Adrm1 (Proteasomal ubiquitin receptor ADRM1), Mus musculus [Q9JKV1] (entries 1 to 167 of 335)

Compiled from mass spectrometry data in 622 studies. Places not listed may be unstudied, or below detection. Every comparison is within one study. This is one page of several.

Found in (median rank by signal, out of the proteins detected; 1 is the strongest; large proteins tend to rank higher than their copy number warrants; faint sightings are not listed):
• CGR8 cells  no. 440 of 6000 (1 study)
• RIL-175 cells  no. 260 of 1900 (1 study)
• Hepa 1-6 cells  no. 590 of 6100 (2 studies, 440 to 740)
• tenocytes  no. 610 of 6200 (1 study)
• late 1-cell embryo  no. 640 of 5200 (2 studies, 460 to 820)
• MEF cells  no. 630 of 5100 (1 study)
• 8-cell embryo  no. 530 of 3300 (2 studies, 410 to 660)
• late 2-cell embryo  no. 700 of 5200 (2 studies, 450 to 940)
• cancer-associated fibroblasts  no. 730 of 5500 (1 study)
• 4-cell embryo  no. 560 of 3100 (2 studies, 500 to 620)
• activated splenocytes  no. 740 of 5000 (1 study)
• MIN6 cells  no. 1000 of 8300 (1 study)
• MII oocytes  no. 800 of 5200 (3 studies, 500 to 1500)
• IMG microglial cells  no. 1000 of 7700 (2 studies, 910 to 1100)
• Paneth cells  no. 780 of 4600 (1 study)
• Paneth cells (Mus musculus with Salmonella enterica)  no. 790 of 4600 (1 study)
• lymph node T cells  no. 1100 of 7000 (1 study)
• spinal cord macrophages  no. 1200 of 8400 (1 study)
• blastocyst  no. 840 of 4200 (5 studies, 300 to 1300)
• nucleus pulposus  no. 860 of 4300 (1 study)
• blood progenitor cells  no. 1200 of 8300 (1 study)
• C2C12 myoblasts  no. 550 of 1700 (1 study)
• visceral adipose tissue  no. 1100 of 6300 (2 studies, 540 to 1600)
• BV-2 cells  no. 1100 of 6000 (5 studies, 640 to 2300)
• neural progenitor cells  no. 950 of 4600 (2 studies, 640 to 1300)
• CD8+ T cells  no. 1100 of 6500 (15 studies, middle half 900 to 1600)
• morula  no. 710 of 2400 (4 studies, 380 to 860)
• subcutaneous adipose tissue  no. 1100 of 6200 (2 studies, 560 to 1700)
• Neuro-2a cells  no. 1200 of 6900 (3 studies, 620 to 1400)
• leukemia stem cells  no. 1100 of 6100 (2 studies, 650 to 1600)
• cultured microglia  no. 1300 of 7000 (1 study)
• pancreas  no. 1300 of 7400 (2 studies, 970 to 1700)
• B16-F10 cells  no. 1300 of 7400 (1 study)
• CD4+ T cells  no. 1200 of 6100 (7 studies, 670 to 2000)
• LSK hematopoietic stem and progenitor cells  no. 610 of 1500 (1 study)
• skin  no. 1100 of 5100 (2 studies, 1000 to 1200)
• muscle satellite cells  no. 810 of 2700 (1 study)
• oocytes  no. 960 of 3600 (4 studies, 710 to 1800)
• Th2 cells  no. 1400 of 7200 (1 study)
• calvarial osteoblasts  no. 1100 of 4800 (1 study)
• AML12 cells  no. 1200 of 5800 (2 studies, 930 to 1600)
• thymus  no. 1500 of 7800 (3 studies, 740 to 2500)
• thoracic aorta  no. 1500 of 7900 (1 study)
• pancreatic cancer organoids  no. 1200 of 5100 (1 study)
• γδT17 cells  no. 1300 of 6100 (1 study)
• soleus muscle  no. 1200 of 4800 (5 studies, 800 to 3000)
• round spermatids  no. 1300 of 6100 (2 studies, 890 to 1800)
• somites  no. 1500 of 7500 (1 study)
• paw skin  no. 1400 of 6900 (2 studies, 890 to 2000)
• cytotoxic T cells  no. 1400 of 6600 (5 studies, 1200 to 2600)
• posterior presomitic mesoderm  no. 1500 of 7400 (1 study)
• dorsal root ganglion  no. 1500 of 7900 (3 studies, 1500 to 2300)
• small intestine  no. 1400 of 6900 (1 study)
• preCFU-E bone marrow progenitors  no. 1200 of 4400 (1 study)
• primary myoblasts  no. 1200 of 5000 (2 studies, 1200 to 1300)
• bEnd.3 cells  no. 1300 of 5300 (2 studies, 500 to 2100)
• anterior presomitic mesoderm  no. 1500 of 7500 (1 study)
• skin fibroblasts  no. 1300 of 5400 (1 study)
• sublingual gland  no. 1100 of 3900 (1 study)
• T cells  no. 1300 of 5100 (4 studies, 810 to 1800)
• stomach  no. 1600 of 7700 (3 studies, 1200 to 2900)
• small cell lung cancer cells  no. 1400 of 5700 (1 study)
• GT1-7 cells  no. 1100 of 3700 (1 study)
• neuroblastoma tumor  no. 1600 of 8200 (2 studies, 1300 to 2000)
• testis  no. 1300 of 5200 (9 studies, middle half 1100 to 1800)
• nucleus accumbens  no. 1300 of 5400 (1 study)
• cortico-hippocampal neurons  no. 1100 of 3800 (1 study)
• embryonic fibroblasts  no. 1300 of 5300 (24 studies, middle half 1000 to 1800)
• mammary tumor cells  no. 960 of 2700 (1 study)
• E0771 cells  no. 1400 of 6000 (1 study)
• muscle  no. 1100 of 3500 (2 studies, 700 to 1500)
• intestine  no. 1500 of 6000 (4 studies, 660 to 2600)
• embryonic cerebral cortex  no. 1500 of 6200 (2 studies, 1200 to 1700)
• sperm  no. 1200 of 4200 (3 studies, 1200 to 1400)
• inhibitory forebrain neurons  no. 1200 of 3800 (1 study)
• embryonic stem cells  no. 1300 of 4900 (26 studies, middle half 860 to 1600)
• marginal zone B cells  no. 1300 of 4900 (1 study)
• blood myeloid cells  no. 1500 of 6000 (1 study)
• B16 cells  no. 1400 of 5600 (1 study)
• splenic marginal zone B cells  no. 1300 of 4900 (1 study)
• immortalized macrophages  no. 1100 of 3400 (2 studies, 610 to 1600)
• lens  no. 1100 of 3100 (2 studies, 940 to 1200)
• epididymal white adipose tissue  no. 1300 of 4800 (3 studies, 1000 to 2800)
• spermatocytes  no. 1600 of 7000 (1 study)
• naive CD8+ T cells  no. 1300 of 4700 (2 studies, 960 to 1700)
• lung tumor  no. 1400 of 5000 (2 studies, 1300 to 1500)
• olfactory bulb  no. 1400 of 5200 (2 studies, 960 to 1900)
• LLC cells  no. 1500 of 5500 (1 study)
• RAW264.7 cells  no. 1400 of 4900 (3 studies, 880 to 1900)
• MPC3 cells  no. 1000 of 2500 (1 study)
• bone marrow monocytes  no. 1300 of 4100 (1 study)
• hematopoietic progenitor cells  no. 1600 of 6600 (1 study)
• Hoxb8 progenitor cells  no. 1400 of 4800 (1 study)
• bone marrow-derived dendritic cells  no. 1100 of 3200 (1 study)
• gastruloids  no. 1400 of 5000 (1 study)
• MutuDC cells  no. 1600 of 6400 (1 study)
• neural stem cells  no. 1200 of 3600 (4 studies, 380 to 1800)
• ML-1 cells  no. 1700 of 7000 (1 study)
• skeletal muscle  no. 1200 of 3600 (11 studies, middle half 1100 to 1700)
• granulosa cells  no. 1200 of 3200 (1 study)
• mast cells  no. 1700 of 6600 (1 study)
• hepatocytes  no. 1500 of 4900 (4 studies, 780 to 2200)
• preMegE bone marrow progenitors  no. 1400 of 4200 (1 study)
• jejunum  no. 1800 of 7600 (2 studies, 1800 to 1900)
• spleen B cells  no. 1600 of 5900 (2 studies, 1500 to 1700)
• retinal progenitor cells  no. 1500 of 4700 (1 study)
• osteoclasts  no. 1200 of 3400 (1 study)
• rectus femoris muscle  no. 1100 of 2700 (1 study)
• kidney abscess (Mus musculus with Staphylococcus aureus)  no. 980 of 2100 (1 study)
• CT26 cells  no. 980 of 2100 (1 study)
• ovary  no. 1800 of 6900 (2 studies, 1400 to 2200)
• Hoxb8-FL cells  no. 1100 of 2600 (1 study)
• submandibular gland  no. 1300 of 3900 (1 study)
• brain endothelial cells  no. 1500 of 4900 (4 studies, 1300 to 1700)
• microglia  no. 1700 of 6000 (9 studies, middle half 1500 to 1800)
• fetal liver HSPCs  no. 1300 of 3800 (1 study)
• naive CD4+ T cells  no. 1400 of 3800 (1 study)
• cortical GFP-negative cells  no. 1400 of 3900 (2 studies, 1100 to 1700)
• tibialis anterior muscle  no. 1200 of 3000 (1 study)
• muscle stem cells  no. 1700 of 5900 (2 studies, 1100 to 2400)
• Th17 cells  no. 1500 of 4600 (2 studies, 1100 to 2000)
• thalamus  no. 2100 of 8800 (1 study)
• pancreatic islets  no. 1700 of 5700 (6 studies, 520 to 3100)
• abscess interface (Mus musculus with Staphylococcus aureus)  no. 1100 of 2200 (1 study)
• peritoneal exudate cells  no. 1600 of 4700 (1 study)
• B cells  no. 1800 of 6000 (3 studies, 880 to 2000)
• lineage-negative bone marrow cells  no. 1400 of 4000 (1 study)
• embryo  no. 1700 of 5400 (2 studies, 1600 to 1800)
• quadriceps muscle  no. 1600 of 4700 (2 studies, 750 to 2400)
• pancreatic cancer cells  no. 1900 of 7100 (1 study)
• NIH-3T3 cells  no. 1600 of 4600 (8 studies, middle half 1400 to 1700)
• cortical neurons  no. 1700 of 5500 (7 studies, 490 to 2200)
• liver  no. 1600 of 4800 (76 studies, middle half 1300 to 2000)
• neocortex  no. 1700 of 5100 (1 study)
• activated B cells  no. 2000 of 7800 (2 studies, 1400 to 2600)
• pluripotent stem cells  no. 1900 of 7000 (1 study)
• fibroblasts  no. 1600 of 4800 (1 study)
• spermatogonia  no. 1800 of 5900 (2 studies, 1600 to 2000)
• gonadal adipose tissue  no. 1900 of 6400 (1 study)
• diaphragm  no. 1800 of 6100 (1 study)
• natural killer cells  no. 1600 of 4600 (1 study)
• Hoxb8-derived macrophages  no. 1600 of 4300 (1 study)
• dentate gyrus  no. 1500 of 3800 (2 studies)
• embryo head  no. 2100 of 7400 (1 study)
• bone marrow-derived macrophages (Mus musculus with Mycobacterium avium)  no. 1100 of 2100 (1 study)
• ileum  no. 1900 of 6100 (1 study)
• cardiomyocytes  no. 1900 of 5800 (2 studies, 1500 to 2200)
• germinal vesicle oocytes  no. 1500 of 3800 (2 studies, 950 to 2100)
• primary hepatocytes  no. 1700 of 4900 (2 studies, 1100 to 2400)
• Pfa1 embryonic fibroblasts  no. 1100 of 1900 (1 study)
• lung  no. 2000 of 6300 (13 studies, middle half 1500 to 2700)
• hippocampal neurons  no. 2100 of 7300 (2 studies, 1100 to 3100)
• neural retina  no. 2000 of 6200 (2 studies, 980 to 3000)
• peritoneal mast cells  no. 1700 of 4700 (1 study)
• kidney medullary cells  no. 1600 of 4200 (1 study)
• spleen T cells  no. 1500 of 3300 (1 study)
• iKras PDAC cells  no. 1800 of 5100 (1 study)
• 1-cell embryo  no. 990 of 1500 (1 study)
• pre-B cells  no. 1400 of 3000 (2 studies, 1300 to 1500)
• kidney  no. 1800 of 5200 (16 studies, middle half 1700 to 2600)
• bone marrow pro/pre-B cells  no. 1600 of 4200 (1 study)
• 3T3-L1 adipocytes  no. 1400 of 3000 (1 study)
• left atrium  no. 1900 of 5300 (2 studies, 1800 to 2000)
• heart left ventricle  no. 1700 of 4600 (4 studies, 970 to 2100)
• subcutaneous white adipose tissue  no. 2000 of 6100 (3 studies, 2000 to 2900)
• sciatic nerve  no. 1900 of 5500 (6 studies, 1300 to 2500)
• peritoneal macrophages  no. 2100 of 6800 (1 study)